OSGEP (Probable tRNA N6-adenosine threonylcarbamoyltransferase), Chlorocebus sabaeus

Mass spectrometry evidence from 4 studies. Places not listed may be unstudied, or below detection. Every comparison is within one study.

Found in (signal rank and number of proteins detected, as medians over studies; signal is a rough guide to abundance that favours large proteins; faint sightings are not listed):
- COS-7 cells: #3100 of 7900 (1 study)
- Vero E6 cells (Chlorocebus sabaeus with Severe acute respiratory syndrome coronavirus 2): #2700 of 4400 (3 studies, 1400 to 3300)
- Vero E6 cells: #3400 of 6100 (1 study)